== PDCB4 (PLASMODESMATA CALLOSE-BINDING PROTEIN 4) in Arabidopsis thaliana ==

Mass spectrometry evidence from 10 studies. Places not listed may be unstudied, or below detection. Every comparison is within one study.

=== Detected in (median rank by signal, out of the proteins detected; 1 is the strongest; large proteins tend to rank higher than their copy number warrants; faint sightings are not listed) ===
- dry seed: no. 340 of 2800 (1 study)
- seed: no. 2600 of 7800 (1 study)
- leaf: no. 2000 of 3500 (2 studies, 1800 to 2300)
- whole plant: no. 2400 of 4600 (1 study)
- cell suspension culture: no. 2600 of 4800 (1 study)
- seedling: no. 3500 of 6800 (1 study)

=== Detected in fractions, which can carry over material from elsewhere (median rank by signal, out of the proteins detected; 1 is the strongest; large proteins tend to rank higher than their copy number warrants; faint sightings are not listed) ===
- cultured cells, clathrin-coated vesicles: no. 470 of 3400 (1 study)

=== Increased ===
- leaves of 28-day-old Arabidopsis thaliana plants; pNHP1 line vs wild type: quantified only in pNHP1 (n=3)
- leaves of 28-day-old Arabidopsis thaliana plants; pNHP2 line vs wild type: quantified only in pNHP2 (n=3)

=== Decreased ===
- seeds of Arabidopsis thaliana accession Col-0; imbibed (48 h) vs freshly harvested seeds, polysomal fraction: 6.4-fold (n=3)
- seeds of Arabidopsis thaliana accession Cvi-0; imbibed (48 h) vs after-ripened seeds, monosomal fraction: quantified only in Cvi AR mono (n=3)
- Arabidopsis thaliana cell suspension cultures; light-grown vs dark-grown: 1.7-fold (n=4)